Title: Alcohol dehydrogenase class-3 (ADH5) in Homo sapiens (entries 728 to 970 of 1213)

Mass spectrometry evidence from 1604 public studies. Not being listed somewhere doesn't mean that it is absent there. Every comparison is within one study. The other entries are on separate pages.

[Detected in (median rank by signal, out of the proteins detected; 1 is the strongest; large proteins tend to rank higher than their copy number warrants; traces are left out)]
• gingiva — rank 520 of 1400 (1 study)
• HFE cells — rank 570 of 1700 (1 study)
• Capan-2 cells — rank 690 of 2400 (3 studies, 560 to 850)
• craniopharyngioma — rank 840 of 3600 (1 study)
• LNCaP cells — rank 990 of 5000 (8 studies, middle half 790 to 1000)
• HUVEC-CS cells — rank 1100 of 5900 (1 study)
• SW620 cells — rank 1000 of 5000 (6 studies, 850 to 1500)
• OVSAHO cells — rank 1000 of 5000 (1 study)
• A375R cells — rank 1100 of 5600 (1 study)
• BE(2)-C cells — rank 1100 of 5400 (2 studies, 1000 to 1100)
• SK-N-BE(2)-C cells — rank 990 of 4700 (1 study)
• bone marrow reticulocytes — rank 610 of 1700 (1 study)
• type 2 skeletal muscle fibers — rank 640 of 1900 (1 study)
• breast lobules — rank 440 of 900 (1 study)
• lymphoblastoid cells — rank 880 of 3600 (2 studies, 790 to 970)
• A549 cells (Homo sapiens with Influenza B virus) — rank 1100 of 5300 (1 study)
• OECM-1 cells — rank 1200 of 6700 (1 study)
• H1944 cells — rank 760 of 2700 (1 study)
• HEK293T cells (Homo sapiens with Severe acute respiratory syndrome coronavirus 2) — rank 1100 of 5200 (1 study)
• epiretinal membrane — rank 500 of 1200 (1 study)
• rectal cancer — rank 940 of 4000 (1 study)
• Hs 766T cells — rank 720 of 2400 (2 studies, 720 to 730)
• intervertebral disc (Homo sapiens with Mycobacterium tuberculosis) — rank 560 of 1400 (1 study)
• EGI-1 cells — rank 1100 of 5800 (1 study)
• blood serum — rank 460 of 940 (2 studies, 270 to 650)
• WPMY-1 cells — rank 830 of 3100 (1 study)
• NCI-H929 cells — rank 1400 of 8500 (1 study)
• mature scar — rank 570 of 1400 (1 study)
• esophagus — rank 800 of 2800 (6 studies, 300 to 2200)
• BT12 cells — rank 740 of 2400 (1 study)
• oocytes — rank 670 of 1900 (1 study)
• THP-1 cells (Homo sapiens with Mycobacterium marinum) — rank 840 of 3100 (1 study)
• MEL202 R625G-DEG cells — rank 1400 of 7900 (1 study)
• trigeminal ganglion — rank 730 of 2300 (1 study)
• OMM2.3 cells — rank 880 of 3300 (1 study)
• uterosacral ligament — rank 450 of 870 (1 study)
• macrophages — rank 930 of 3600 (2 studies, 590 to 1300)
• dermal microvascular endothelial cells — rank 1300 of 6700 (2 studies, 1100 to 1500)
• temporal cortex — rank 1100 of 4800 (2 studies, 920 to 1200)
• JJN-3 cells — rank 1400 of 8400 (1 study)
• 786-O cells — rank 630 of 1600 (3 studies, 48 to 890)
• cerebellar cortex — rank 610 of 1500 (1 study)
• amnion — rank 730 of 2100 (1 study)
• TIG-3 cells — rank 1300 of 6700 (1 study)
• epithelium overlying fibroblastic foci — rank 800 of 2500 (1 study)
• pelvis bone marrow — rank 1200 of 5500 (1 study)
• RPMI-8226 cells — rank 1300 of 6200 (2 studies, 1200 to 1300)
• JHOC-5 cells — rank 1300 of 6900 (2 studies, 930 to 1700)
• T-REx-293 cells — rank 1400 of 7100 (2 studies, 1100 to 1600)
• monocytes — rank 880 of 2900 (4 studies, 500 to 1800)
• motor cortex — rank 900 of 3000 (1 study)
• NCH82 cells — rank 840 of 2600 (1 study)
• urine — rank 760 of 2100 (6 studies, 410 to 1400)
• MDA-MB-415 cells — rank 1100 of 4000 (1 study)
• 22Rv1 cells — rank 1200 of 5100 (9 studies, middle half 900 to 1400)
• LM3 cells — rank 1200 of 5300 (1 study)
• PL45 cells — rank 840 of 2500 (1 study)
• LX-2 cells — rank 1400 of 7300 (2 studies, 500 to 2400)
• colorectal adenoma — rank 1200 of 5200 (2 studies, 1200 to 1300)
• bladder cancer cell lines — rank 1200 of 4900 (1 study)
• LN-18 cells — rank 810 of 2300 (1 study)
• SiHa cells — rank 640 of 1400 (1 study)
• Huh7 cells (Homo sapiens with Zika virus) — rank 720 of 1800 (1 study)
• KYSE-270 cells — rank 1600 of 8300 (1 study)
• RT-112 cells — rank 870 of 2600 (2 studies, 490 to 1300)
• spleen — rank 980 of 3200 (1 study)
• breast cell lines — rank 840 of 2300 (1 study)
• breast tumor — rank 1100 of 4100 (7 studies, 570 to 1800)
• tumor-associated macrophages — rank 1200 of 4700 (2 studies, 640 to 1700)
• H460 cells — rank 1200 of 4800 (2 studies, 820 to 1600)
• CaOV3 cells — rank 1300 of 5000 (1 study)
• C-28/I2 cells — rank 1100 of 3800 (1 study)
• LNCaP AI cells — rank 1500 of 6700 (1 study)
• C-33 A cells — rank 660 of 1400 (1 study)
• CuFi-5 cells — rank 1100 of 3700 (1 study)
• intervertebral disc — rank 660 of 1400 (1 study)
• NLF cells — rank 1100 of 3600 (1 study)
• small airway — rank 920 of 2600 (1 study)
• Huh7 cells (Homo sapiens with Poliovirus) — rank 760 of 1800 (1 study)
• BEAS-2B cells — rank 900 of 2500 (3 studies, 380 to 1100)
• MEG-01 cells — rank 1600 of 7300 (2 studies, 1100 to 2000)
• urothelial tumor cells — rank 1100 of 3700 (1 study)
• bone marrow stromal stem cells — rank 1100 of 3700 (1 study)
• oral squamous cell carcinoma — rank 1200 of 4600 (1 study)
• MO3.13 cells — rank 820 of 2000 (3 studies, 720 to 1200)
• KBM-7 cells — rank 1600 of 7500 (1 study)
• NCI-H292 cells — rank 830 of 2000 (1 study)
• B-ALL cells — rank 800 of 1800 (1 study)
• H4 neuroglioma cells — rank 1100 of 3500 (1 study)
• skull — rank 1200 of 4200 (2 studies, 850 to 1600)
• SW1710 cells — rank 950 of 2500 (1 study)
• mammary gland — rank 580 of 950 (1 study)
• monocyte-derived dendritic cells — rank 880 of 2100 (1 study)
• amygdala — rank 790 of 1700 (1 study)
• HSMM-C3 cells — rank 1200 of 4100 (1 study)
• intrahepatic cholangiocarcinoma cell lines — rank 1000 of 2700 (1 study)
• SUIT-2.028 cells — rank 810 of 1700 (1 study)
• outer annulus fibrosus — rank 760 of 1500 (1 study)
• A549 cells (Homo sapiens with Human adenovirus C serotype 5) — rank 1500 of 5600 (1 study)
• NP/inner annulus fibrosus — rank 620 of 990 (1 study)
• KM12 cells — rank 1500 of 5500 (2 studies, 680 to 2200)
• ES-2 cells — rank 1400 of 4800 (1 study)
• lung alveoli — rank 820 of 1700 (1 study)
• VCaP cells — rank 1600 of 6300 (2 studies, 1300 to 1900)
• exocrine pancreas parenchyma — rank 1000 of 2500 (1 study)
• surgical drain fluid — rank 830 of 1700 (1 study)
• H1975 cells — rank 1100 of 3000 (1 study)
• epidermis — rank 920 of 2100 (4 studies, 320 to 1200)
• coronary artery — rank 610 of 880 (1 study)
• esophageal epithelium — rank 1000 of 2500 (1 study)
• MDA-MB-436 cells — rank 840 of 1600 (1 study)
• aqueous humor — rank 800 of 1500 (2 studies, 710 to 890)
• NBL-S cells — rank 1300 of 3900 (1 study)
• naive pluripotent stem cells — rank 1400 of 4300 (1 study)
• MCF7-TR cells — rank 750 of 1300 (1 study)
• diffuse intrinsic pontine glioma cells — rank 1100 of 2600 (1 study)
• LNCaP-abl cells — rank 920 of 1900 (1 study)
• JSQ-3 cells — rank 1200 of 3300 (1 study)
• HCT-15 cells — rank 1700 of 5900 (2 studies, 1200 to 2100)
• gingival crevicular fluid (Homo sapiens with microbial community) — rank 1100 of 2500 (1 study)
• metastatic tumor — rank 990 of 2100 (1 study)
• KMS-34 cells — rank 1500 of 4700 (1 study)
• Huh7 cells (Homo sapiens with Dengue virus) — rank 940 of 1800 (1 study)
• pancreatic stroma — rank 1000 of 2000 (1 study)
• SCC-25 cells — rank 1300 of 3300 (1 study)
• bile duct — rank 1200 of 2800 (2 studies, 600 to 1800)
• sputum — rank 1100 of 2200 (2 studies)
• RD cells (Homo sapiens with Enterovirus A71) — rank 1200 of 2600 (1 study)
• BT-20 cells — rank 1900 of 6000 (2 studies, 1500 to 2300)
• drain fluid — rank 930 of 1500 (1 study)
• 3D intestinal model (Homo sapiens with Entamoeba histolytica) — rank 850 of 1200 (1 study)
• decidua — rank 1100 of 1900 (1 study)
• OE33 cells — rank 1700 of 4600 (2 studies, 1600 to 1800)
• duodenum — rank 950 of 1500 (1 study)
• SQ20B cells — rank 1400 of 3200 (1 study)
• amniotic fluid cells — rank 1100 of 1800 (3 studies, 830 to 1100)
• OV231 cells — rank 2200 of 7200 (1 study)
• CHP-212 cells — rank 1100 of 1900 (1 study)
• MM.1S cells — rank 1900 of 5600 (8 studies, middle half 1600 to 2100)
• HFF cells infected with parasites (Toxoplasma gondii with Homo sapiens) — rank 1600 of 4000 (1 study)
• melanoma tumor — rank 1400 of 2700 (1 study)
• gastric tumor tissue — rank 1000 of 1500 (1 study)
• intracellular in epithelial cells (Pseudomonas aeruginosa with Homo sapiens) — rank 1700 of 4200 (1 study)
• epithelial cells — rank 1400 of 2900 (1 study)
• urothelial tumoroids — rank 1800 of 3800 (1 study)
• ACH-3P cells — rank 1500 of 2600 (1 study)
• SF188 cells — rank 1500 of 2800 (1 study)
• HFE145 cells — rank 1400 of 2400 (1 study)
• SCC61 cells — rank 1700 of 3300 (1 study)
• VM-Cub-1 cells — rank 1500 of 2400 (1 study)
• NUGC cells — rank 1400 of 2200 (1 study)
• low-density neutrophils — rank 1700 of 3200 (1 study)
• RH36 cells — rank 2000 of 4300 (1 study)
• 1411H cells — rank 1400 of 2100 (1 study)
• HSC-6 cells — rank 1800 of 3200 (1 study)
• ABC-1 cells — rank 1800 of 3300 (1 study)
• RERF-LC-KJ cells — rank 1900 of 3300 (1 study)
• Purkinje cells — rank 2000 of 3400 (1 study)
• OE19 cells — rank 2000 of 3200 (1 study)
• 451Lu cells — rank 2300 of 4000 (1 study)
• N/TERT-1 keratinocytes — rank 3200 of 6900 (1 study)
• LM2 cells — rank 3800 of 7400 (1 study)
• PEO1 cells — rank 4200 of 6300 (1 study)

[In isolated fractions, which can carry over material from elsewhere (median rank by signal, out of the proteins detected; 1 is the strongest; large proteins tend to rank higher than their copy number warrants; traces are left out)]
• foreskin fibroblasts, cytoplasm — rank 73 of 5900 (1 study)
• seminal plasma, extracellular vesicles — rank 72 of 2200 (1 study)
• retina, lysis buffer extract — rank 120 of 4400 (1 study)
• spinal cord, synaptoneurosomes — rank 130 of 5500 (1 study)
• fibroblasts, cytosol — rank 140 of 6100 (1 study)
• fibroblasts, cytosol (Homo sapiens with Murine respirovirus) — rank 140 of 5900 (1 study)
• breast adipose tissue, extracellular vesicles — rank 100 of 2300 (1 study)
• lung, soluble fraction — rank 110 of 2300 (1 study)
• IMR-90 cells, soluble fraction — rank 240 of 7100 (1 study)
• aorta, heparin cation exchange peak — rank 140 of 1900 (1 study)
• liver, S9 fraction — rank 100 of 850 (1 study)
• aorta, anion exchange late peak — rank 120 of 1200 (1 study)
• engineered vascular tissue, ECM-enriched extract (guanidine) — rank 350 of 7800 (1 study)
• aorta, whole extract — rank 140 of 1200 (1 study)
• fibroblasts, culture medium — rank 170 of 1700 (1 study)
• virions (Human betaherpesvirus 5 with Homo sapiens) — rank 220 of 2800 (1 study)
• HepG2 cells, culture medium — rank 140 of 1100 (1 study)
• LS1034 cells, culture medium — rank 320 of 5700 (1 study)
• HBEC34-KT cells, culture medium — rank 310 of 5000 (1 study)
• kidney organoids, cellular fraction — rank 290 of 4100 (1 study)
• aorta, anion exchange early peak — rank 160 of 1200 (1 study)
• Huh7 cells, cytoplasm — rank 360 of 5700 (1 study)
• white matter, extracellular vesicles — rank 280 of 3500 (1 study)
• MHCC97L cells, extracellular vesicles — rank 180 of 1500 (1 study)
• iPSC-derived cortical neurons, insoluble fraction — rank 270 of 3200 (1 study)
• K562 cells, NP-40-soluble fraction — rank 350 of 5400 (1 study)
• MIHA cells, extracellular vesicles — rank 200 of 1800 (1 study)
• HepaRG cells, culture medium — rank 120 of 640 (1 study)
• appendix, lysosome-enriched fraction — rank 230 of 2100 (1 study)
• iPSC-derived motor neurons, synaptosomes — rank 290 of 3300 (1 study)
• primary hepatocytes, culture medium — rank 150 of 870 (1 study)
• MHCCLM3 cells, extracellular vesicles — rank 200 of 1500 (1 study)
• liver, RIPA-soluble fraction — rank 250 of 2200 (1 study)
• retina, RIPA buffer extract — rank 360 of 4600 (1 study)
• N/TERT keratinocytes, culture medium — rank 150 of 740 (1 study)
• Man-13 embryonic stem cells, culture medium — rank 260 of 2300 (1 study)
• engineered vascular tissue, soluble extract — rank 490 of 8100 (1 study)
• MIA PaCa-2 cells, soluble fraction — rank 250 of 2000 (1 study)
• blood serum, depleted of abundant proteins — rank 200 of 1200 (1 study)
• HEK293F cells, cytosol — rank 310 of 2900 (1 study)
• U937 cells, culture medium — rank 270 of 2100 (1 study)
• Jurkat cells, extracellular vesicles — rank 380 of 4100 (2 studies, 310 to 440)
• MDA-MB-231 cells, cytosol — rank 380 of 4200 (1 study)
• kidney organoids, extracellular matrix — rank 360 of 3500 (1 study)
• cancer-associated fibroblasts, culture medium — rank 390 of 4100 (1 study)
• frontal cortex, high-speed pellet — rank 200 of 1100 (1 study)
• skin, cellular extract — rank 240 of 1500 (1 study)
• bronchial epithelial cells, mucus — rank 400 of 4000 (1 study)
• C-33 A cells, cytoplasm — rank 300 of 2300 (1 study)
• kidney machine perfusate, depleted of abundant proteins — rank 160 of 600 (1 study)
• 786-O cells, extracellular vesicles — rank 170 of 690 (1 study)
• brain microvascular endothelial cells, extracellular vesicles — rank 350 of 2900 (1 study)
• MCF7 cells, cytosol — rank 180 of 810 (1 study)
• iPSC-derived astrocytes, culture medium — rank 370 of 3100 (1 study)
• KE-37 cells, centrosomes — rank 360 of 3000 (1 study)
• THP-1 cells, culture medium — rank 290 of 2000 (1 study)
• Expi293F cells, extracellular vesicles — rank 350 of 2900 (1 study)
• urine, extracellular vesicles — rank 280 of 1700 (3 studies, 180 to 410)
• nasal epithelial cells, mucus — rank 430 of 4000 (1 study)
• HEK293F cells, cytoplasm — rank 530 of 5700 (1 study)
• lung cancer cell lines, culture medium — rank 450 of 4100 (1 study)
• HEK293T cells, microsomes — rank 570 of 6400 (1 study)
• platelets, secretome — rank 310 of 1900 (1 study)
• pancreatic ductal adenocarcinoma cells, secretome — rank 400 of 3100 (1 study)
• brain, total lysate — rank 240 of 1100 (1 study)
• fetal cortex cerebroids, cellular CHAPS-soluble fraction — rank 380 of 2700 (1 study)
• NGP cells, plasma membrane — rank 550 of 5500 (1 study)
• MDA-MB-231 cells, extracellular vesicles — rank 280 of 1500 (2 studies, 150 to 420)
• pancreatic cancer cell lines, culture medium — rank 480 of 4100 (1 study)
• HCT116 cells, culture medium — rank 370 of 2400 (2 studies, 340 to 400)
• HCT116 cells, cytoplasm — rank 420 of 3000 (2 studies, 330 to 510)
• MEG-01 cells, secretome — rank 370 of 2300 (1 study)
• BxPC-3 cells, culture medium — rank 400 of 2600 (1 study)
• spinal microtissues, culture medium — rank 230 of 830 (1 study)
• 1411H cells, culture medium — rank 250 of 990 (1 study)
• KM12L4a cells, culture medium — rank 420 of 2700 (1 study)
• 16HBE14o- cells, microvesicles — rank 500 of 3800 (1 study)
• PANC-1 cells, extracellular vesicles — rank 410 of 2500 (1 study)
• amniotic fluid, extracellular vesicles — rank 530 of 4100 (2 studies, 370 to 680)
• HEK293 cells, cytosol — rank 480 of 3500 (1 study)